## Soluble proteins in sputum from human non-small cell lung cancer patients (1 to 240 of 961)

Sputum from people with non-small cell lung cancer was collected into saline and treated with the reducing agent DTT to break up the mucus gel. Cells and debris were removed by centrifugation and filtration, and the soluble fraction was concentrated for protein identification. Sputum is a mix of lower-airway secretions, saliva and material leaking from blood and inflammatory cells.

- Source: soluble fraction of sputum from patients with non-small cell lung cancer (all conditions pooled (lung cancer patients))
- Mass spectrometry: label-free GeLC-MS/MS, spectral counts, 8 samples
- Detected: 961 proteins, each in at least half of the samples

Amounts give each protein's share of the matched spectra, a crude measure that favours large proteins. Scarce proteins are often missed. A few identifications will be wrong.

Rank,Symbol,Description,Amount (%),Detected in
1,MUC5B,Mucin-5B,5.4,8/8
2,PIGR,Polymeric immunoglobulin receptor,5.1,8/8
3,LTF,Lactotransferrin,3.6,8/8
4,IGHA1,Immunoglobulin heavy constant alpha 1,3.4,8/8
5,IGKC,Immunoglobulin kappa constant,3.2,8/8
6,BPIFB1,BPI fold-containing family B member 1,3,8/8
7,AMY1A,Alpha-amylase 1,3,8/8
8,PIP,Prolactin-inducible protein,2,8/8
9,CST1,Cystatin-SN,1.9,8/8
10,DMBT1,Scavenger receptor cysteine-rich domain-containing protein DMBT1,1.8,8/8
11,LYZ,Lysozyme C,1.5,8/8
12,C3,Complement C3,1.4,8/8
13,S100A9,Protein S100-A9,1.2,8/8
14,S100A8,Protein S100-A8,1.2,8/8
15,ACTG1,"Actin, cytoplasmic 2",1.2,8/8
16,JCHAIN,Immunoglobulin J chain,1.1,8/8
17,TF,Serotransferrin,1.1,8/8
18,SERPINA1,Alpha-1-antitrypsin,1,8/8
19,FCGBP,IgGFc-binding protein,1,8/8
20,IGHG1,Immunoglobulin heavy constant gamma 1,0.98,8/8
21,LCN1,Lipocalin-1,0.95,8/8
22,CP,Ceruloplasmin,0.9,8/8
23,AZGP1,Zinc-alpha-2-glycoprotein,0.78,8/8
24,IGLC2,Ig lambda-2 chain C regions,0.72,8/8
25,BPIFA1,BPI fold-containing family A member 1,0.68,8/8
26,HP,Haptoglobin,0.63,8/8
27,IGHA2,Immunoglobulin heavy constant alpha 2,0.62,8/8
28,ZG16B,Pancreatic adenocarcinoma up-regulated factor,0.62,8/8
29,LCN2,Neutrophil gelatinase-associated lipocalin,0.61,8/8
30,SERPINB1,Leukocyte elastase inhibitor,0.6,8/8
31,ENO1,Alpha-enolase,0.59,8/8
32,CST4,Cystatin-S,0.57,8/8
33,BPIFB2,BPI fold-containing family B member 2,0.56,8/8
34,CLU,Clusterin,0.55,8/8
35,LPO,Lactoperoxidase,0.53,8/8
36,CSTB,Cystatin-B,0.5,8/8
37,IGHM,Immunoglobulin heavy constant mu,0.49,8/8
38,A2M,Alpha-2-macroglobulin,0.49,8/8
39,ACTN4,Alpha-actinin-4,0.49,8/8
40,SLPI,Antileukoproteinase,0.48,8/8
41,TTR,Transthyretin,0.47,8/8
42,LGALS3BP,Galectin-3-binding protein,0.46,8/8
43,SERPINA3,Alpha-1-antichymotrypsin,0.46,8/8
44,CFH,Complement factor H,0.46,8/8
45,FABP5,Fatty acid-binding protein 5,0.45,8/8
46,TCN1,Transcobalamin-1,0.44,8/8
47,C4B,Complement C4-B,0.43,8/8
48,MUC16,Mucin-16,0.42,8/8
49,A2ML1,Alpha-2-macroglobulin-like protein 1,0.42,7/8
50,BPIFA2,BPI fold-containing family A member 2,0.39,8/8
51,TGM3,Protein-glutamine gamma-glutamyltransferase E,0.38,8/8
52,IGKV3-20,Immunoglobulin kappa variable 3-20,0.38,8/8
53,CA6,Carbonic anhydrase 6,0.37,8/8
54,UBA52/RPS27A/UBB/…,Ubiquitin-ribosomal protein eL40 fusion protein,0.35,8/8
55,LEG1,Protein LEG1 homolog,0.34,8/8
56,HPX,Hemopexin,0.34,8/8
57,EZR,Ezrin,0.33,8/8
58,QSOX1,Sulfhydryl oxidase 1,0.32,8/8
59,APOB,Apolipoprotein B-100,0.32,7/8
60,GAPDH,Glyceraldehyde-3-phosphate dehydrogenase,0.32,8/8
61,IGHV3-13,Immunoglobulin heavy variable 3-13,0.32,8/8
62,CFB,Complement factor B,0.31,8/8
63,SCGB1A1,Uteroglobin,0.3,8/8
64,MPO,Myeloperoxidase,0.3,8/8
65,PFN1,Profilin-1,0.3,8/8
66,HSPA1A,Heat shock 70 kDa protein 1A/1B,0.3,8/8
67,ANXA1,Annexin A1,0.29,8/8
68,HBB,Hemoglobin subunit beta,0.29,8/8
69,TPI1,Triosephosphate isomerase,0.28,8/8
70,WFDC2,WAP four-disulfide core domain protein 2,0.28,8/8
71,LCP1,Plastin-2,0.27,8/8
72,FGG,Fibrinogen gamma chain,0.27,8/8
73,CST2,Cystatin-SA,0.27,8/8
74,B2M,Beta-2-microglobulin,0.26,8/8
75,GSTP1,Glutathione S-transferase P,0.26,8/8
76,FN1,Fibronectin,0.26,7/8
77,SERPINB3,Serpin B3,0.25,8/8
78,MMP9,Matrix metalloproteinase-9,0.25,8/8
79,IGHG3,Immunoglobulin heavy constant gamma 3,0.25,8/8
80,ALDOA,Fructose-bisphosphate aldolase A,0.25,8/8
81,VIM,Vimentin,0.25,8/8
82,FGB,Fibrinogen beta chain,0.25,8/8
83,TKT,Transketolase,0.24,8/8
84,IL1RN,Interleukin-1 receptor antagonist protein,0.24,8/8
85,H4C1,Histone H4,0.23,8/8
86,APOA1,Apolipoprotein A-I,0.23,8/8
87,ORM1,Alpha-1-acid glycoprotein 1,0.23,8/8
88,PROM1,Prominin-1,0.23,8/8
89,TXN,Thioredoxin,0.23,8/8
90,SCGB3A1,Secretoglobin family 3A member 1,0.22,8/8
91,IGHG2,Immunoglobulin heavy constant gamma 2,0.22,8/8
92,CSTA,Cystatin-A,0.22,8/8
93,P4HB,Protein disulfide-isomerase,0.22,8/8
94,CST3,Cystatin-C,0.21,8/8
95,CTSD,Cathepsin D,0.21,8/8
96,CRISP3,Cysteine-rich secretory protein 3,0.21,8/8
97,GC,Vitamin D-binding protein,0.21,8/8
98,MUC5AC,,0.2,8/8
99,HBA1,Hemoglobin subunit alpha,0.2,8/8
100,SFTPB,Pulmonary surfactant-associated protein B,0.19,8/8
101,IGLL5/IGLC1,Immunoglobulin lambda-like polypeptide 5,0.19,8/8
102,PPIA,Peptidyl-prolyl cis-trans isomerase A,0.19,8/8
103,PKM,Pyruvate kinase PKM,0.18,8/8
104,S100A7,Protein S100-A7,0.18,8/8
105,HSP90AA1,Heat shock protein HSP 90-alpha,0.18,8/8
106,PSAP,Prosaposin,0.17,8/8
107,S100A11,Protein S100-A11,0.17,8/8
108,PGD,"6-phosphogluconate dehydrogenase, decarboxylating",0.17,8/8
109,HSPA8,Heat shock cognate 71 kDa protein,0.16,8/8
110,KLK1,Kallikrein-1,0.16,8/8
111,PRDX1,Peroxiredoxin-1,0.16,8/8
112,LDHA,L-lactate dehydrogenase A chain,0.16,8/8
113,CFL1,Cofilin-1,0.16,8/8
114,PRTN3,Myeloblastin,0.16,8/8
115,LGALS3,Galectin-3,0.15,8/8
116,TIMP1,Metalloproteinase inhibitor 1,0.15,8/8
117,YWHAZ,14-3-3 protein zeta/delta,0.15,8/8
118,CAP1,Adenylyl cyclase-associated protein 1,0.15,8/8
119,TPM3,Tropomyosin alpha-3 chain,0.15,8/8
120,PRH1,Salivary acidic proline-rich phosphoprotein 1/2,0.14,8/8
121,RNASE1,Ribonuclease pancreatic,0.14,8/8
122,DSG3,Desmoglein-3,0.14,7/8
123,ORM2,Alpha-1-acid glycoprotein 2,0.14,8/8
124,NUCB2,Nucleobindin-2,0.14,8/8
125,GP2,Pancreatic secretory granule membrane major glycoprotein GP2,0.14,8/8
126,FGA,Fibrinogen alpha chain,0.13,8/8
127,GPI,Glucose-6-phosphate isomerase,0.13,8/8
128,H2AC14/H2AC12/H2AJ/…,Histone H2A type 1-J,0.13,8/8
129,IGKV1-17/IGKV1D-33/IGKV1-39,Immunoglobulin kappa variable 1-17,0.13,8/8
130,FLNA,Filamin-A,0.13,8/8
131,CST5,Cystatin-D,0.13,8/8
132,SERPINC1,Antithrombin-III,0.13,8/8
133,SERPING1,Plasma protease C1 inhibitor,0.13,8/8
134,DEFA3,Neutrophil defensin 3,0.13,8/8
135,SFN,14-3-3 protein sigma,0.13,8/8
136,GDI2,Rab GDP dissociation inhibitor beta,0.13,8/8
137,CAMP,Cathelicidin antimicrobial peptide,0.12,8/8
138,ACTN1,Alpha-actinin-1,0.12,8/8
139,HSPA5,Endoplasmic reticulum chaperone BiP,0.12,8/8
140,CLIC1,Chloride intracellular channel protein 1,0.12,8/8
141,TUBA1C,Tubulin alpha-1C chain,0.12,8/8
142,APOH,Beta-2-glycoprotein 1,0.12,8/8
143,PRR4,Proline-rich protein 4,0.11,8/8
144,CTSB,Cathepsin B,0.11,7/8
145,ALDH3A1,"Aldehyde dehydrogenase, dimeric NADP-preferring",0.11,8/8
146,LRG1,Leucine-rich alpha-2-glycoprotein,0.11,8/8
147,ANXA2/ANXA2P2,Annexin A2,0.11,8/8
148,PGK1,Phosphoglycerate kinase 1,0.11,8/8
149,TALDO1,Transaldolase,0.11,8/8
150,PPIB,Peptidyl-prolyl cis-trans isomerase B,0.11,8/8
151,SERPINF1,Pigment epithelium-derived factor,0.11,8/8
152,PRDX6,Peroxiredoxin-6,0.1,8/8
153,IGHV3-23,Immunoglobulin heavy variable 3-23,0.1,8/8
154,PEBP1,Phosphatidylethanolamine-binding protein 1,0.1,8/8
155,TSPAN1,Tetraspanin-1,0.1,8/8
156,MYH9,Myosin-9,0.099,7/8
157,SERPINB13,Serpin B13,0.098,7/8
158,MSLN,Mesothelin,0.097,8/8
159,NPC2,NPC intracellular cholesterol transporter 2,0.097,8/8
160,TAGLN2,Transgelin-2,0.095,8/8
161,CRNN,Cornulin,0.095,8/8
162,ALDH1A1,Aldehyde dehydrogenase 1A1,0.094,8/8
163,CD59,CD59 glycoprotein,0.093,8/8
164,DSC2,Desmocollin-2,0.093,7/8
165,PDIA3,Protein disulfide-isomerase A3,0.092,8/8
166,PRDX5,"Peroxiredoxin-5, mitochondrial",0.092,8/8
167,TLN1,Talin-1,0.091,8/8
168,CAT,Catalase,0.091,8/8
169,IGKV4-1,Immunoglobulin kappa variable 4-1,0.091,8/8
170,DBI,Acyl-CoA-binding protein,0.091,8/8
171,MUC7,Mucin-7,0.09,7/8
172,MUC4,Mucin-4,0.088,8/8
173,VTN,Vitronectin,0.088,8/8
174,HSPB1,Heat shock protein beta-1,0.088,7/8
175,A1BG,Alpha-1B-glycoprotein,0.087,8/8
176,CTSC,Dipeptidyl peptidase 1,0.087,8/8
177,SFTPA2/SFTPA1,Pulmonary surfactant-associated protein A2,0.085,8/8
178,MSMB,Beta-microseminoprotein,0.083,8/8
179,KLK11,Kallikrein-11,0.083,7/8
180,IGKV1-5,Immunoglobulin kappa variable 1-5,0.083,8/8
181,TFF3,Trefoil factor 3,0.083,8/8
182,IGLV3-21,Immunoglobulin lambda variable 3-21,0.082,8/8
183,NME2,Nucleoside diphosphate kinase B,0.081,8/8
184,TUBB4B/TUBB4A/TUBB3,Tubulin beta-4B chain,0.081,8/8
185,H2BC13/H2BC14/H2BC15/…,Histone H2B type 1-L,0.08,8/8
186,SH3BGRL3,SH3 domain-binding glutamic acid-rich-like protein 3,0.079,8/8
187,S100P,Protein S100-P,0.078,8/8
188,VCL,Vinculin,0.077,7/8
189,CALML3,Calmodulin-like protein 3,0.077,7/8
190,EEF1A1P5/EEF1A1,Putative elongation factor 1-alpha-like 3,0.076,8/8
191,LTA4H,Leukotriene A-4 hydrolase,0.076,8/8
192,YWHAE,14-3-3 protein epsilon,0.076,8/8
193,KLK13,Kallikrein-13,0.075,8/8
194,MSN,Moesin,0.075,8/8
195,IQGAP1,Ras GTPase-activating-like protein IQGAP1,0.075,8/8
196,G6PD,Glucose-6-phosphate 1-dehydrogenase,0.074,8/8
197,ERO1A,ERO1-like protein alpha,0.074,8/8
198,ARHGDIB,Rho GDP-dissociation inhibitor 2,0.074,8/8
199,MDH2,"Malate dehydrogenase, mitochondrial",0.073,8/8
200,MUC1,Mucin-1,0.072,8/8
201,CAPG,Macrophage-capping protein,0.072,8/8
202,SPARCL1,SPARC-like protein 1,0.072,7/8
203,IGHV4-34,Immunoglobulin heavy variable 4-34,0.072,8/8
204,ANPEP,Aminopeptidase N,0.072,8/8
205,RARRES1,Retinoic acid receptor responder protein 1,0.071,8/8
206,CALM1,Calmodulin,0.071,8/8
207,PGAM1,Phosphoglycerate mutase 1,0.07,8/8
208,NHERF1,Na(+)/H(+) exchange regulatory cofactor NHE-RF1,0.07,8/8
209,IGHV3-7,Immunoglobulin heavy variable 3-7,0.069,8/8
210,PAM,Peptidyl-glycine alpha-amidating monooxygenase,0.069,8/8
211,GRN,Progranulin,0.068,8/8
212,S100A12,Protein S100-A12,0.068,8/8
213,ELANE,Neutrophil elastase,0.068,8/8
214,PDCD6IP,Programmed cell death 6-interacting protein,0.066,8/8
215,IGHV1-46,Immunoglobulin heavy variable 1-46,0.066,8/8
216,ENDOU,Uridylate-specific endoribonuclease,0.064,7/8
217,ARPC2,Actin-related protein 2/3 complex subunit 2,0.064,8/8
218,RHOA/RHOC,Transforming protein RhoA,0.063,8/8
219,IGKV2-30,Immunoglobulin kappa variable 2-30,0.063,8/8
220,CAPS,Calcyphosin,0.062,8/8
221,ARF1/ARF3,ADP-ribosylation factor 1,0.061,8/8
222,IGFBP2,Insulin-like growth factor-binding protein 2,0.061,6/8
223,SOD1,Superoxide dismutase [Cu-Zn],0.061,8/8
224,RNASE2,Non-secretory ribonuclease,0.06,8/8
225,SLC44A4,Choline transporter-like protein 4,0.059,7/8
226,SPRR3,Small proline-rich protein 3,0.059,8/8
227,CYCS,Cytochrome c,0.058,8/8
228,LMNA,Prelamin-A/C,0.057,8/8
229,CTSS,Cathepsin S,0.057,8/8
230,GOLM1,Golgi membrane protein 1,0.057,7/8
231,ACTR3,Actin-related protein 3,0.056,8/8
232,HTRA1,Serine protease HTRA1,0.056,7/8
233,IGKV3-15,Immunoglobulin kappa variable 3-15,0.056,8/8
234,PRSS8,Prostasin,0.056,8/8
235,PLTP,Phospholipid transfer protein,0.055,8/8
236,PLEC,Plectin,0.055,4/8
237,PGLYRP1,Peptidoglycan recognition protein 1,0.055,8/8
238,MIF,Macrophage migration inhibitory factor,0.055,8/8
239,RAC2,Ras-related C3 botulinum toxin substrate 2,0.054,8/8
240,SERPINB5,Serpin B5,0.054,7/8

Mucin-5B, the polymeric immunoglobulin receptor, IgA chains and lactotransferrin lead the list, which is the usual signature of mucosal airway secretions. Salivary proteins such as amylase, cystatin-SN, cystatin-S and prolactin-inducible protein show that saliva mixes into the samples. Plasma proteins (complement C3, transferrin, alpha-1-antitrypsin, haptoglobin) and the neutrophil proteins S100-A8 and S100-A9 reflect leakage from blood and airway inflammation.